ANP32A – Acidic leucine-rich nuclear phosphoprotein 32 family member, Gallus gallus

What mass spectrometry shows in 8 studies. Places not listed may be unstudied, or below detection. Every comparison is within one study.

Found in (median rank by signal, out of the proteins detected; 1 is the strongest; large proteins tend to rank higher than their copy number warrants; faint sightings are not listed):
brain | rank 300 of 6300 (1 study)
DT40 cells | rank 290 of 4100 (1 study)
midbrain | rank 350 of 5800 (1 study)
chondrogenic micromass culture | rank 360 of 5900 (1 study)
liver | rank 730 of 5300 (1 study)
bursa of Fabricius (Gallus gallus with Reticuloendotheliosis virus) | rank 1100 of 5600 (1 study)
blood plasma | rank 400 of 660 (1 study)
embryonic fibroblasts | rank 1600 of 2300 (1 study)

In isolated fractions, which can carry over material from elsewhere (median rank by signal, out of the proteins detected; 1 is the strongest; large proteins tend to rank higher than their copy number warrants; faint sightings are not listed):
DT40 cells, chromatin | rank 140 of 4200 (1 study)

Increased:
day 15 vs day 1 of chondrogenic culture [chondrogenic micromass cultures from chicken embryonic limb bud chondroprogenitor cells]: 1.5-fold (n=3)
day 6 vs day 1 of chondrogenic culture [chondrogenic micromass cultures from chicken embryonic limb bud chondroprogenitor cells]: 1.9-fold (n=3)